== GSC – Homeobox protein goosecoid in Homo sapiens ==

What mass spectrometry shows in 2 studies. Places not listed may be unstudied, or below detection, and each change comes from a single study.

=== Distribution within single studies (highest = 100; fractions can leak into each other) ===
KARPAS-45 cells 100, A3 cells 26, MHH-CALL-2 cells 15, TALL-104 cells 15, down to TMD5 cells 10

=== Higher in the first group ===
day 4 of differentiation vs day 0 iPSCs, in human Ff-I01 iPSCs differentiated into hepatocyte-like cells in 2D culture: 46× (n=2)
day 7 of differentiation vs day 0 iPSCs, in human Ff-I01 iPSCs differentiated into hepatocyte-like cells in 2D culture: 11× (n=3)
day 9 of differentiation vs day 0 iPSCs, in human Ff-I01 iPSCs differentiated into hepatocyte-like cells in 2D culture: 3.9× (n=3)
day 11 of differentiation vs day 0 iPSCs, in human Ff-I01 iPSCs differentiated into hepatocyte-like cells in 2D culture: 2× (n=3)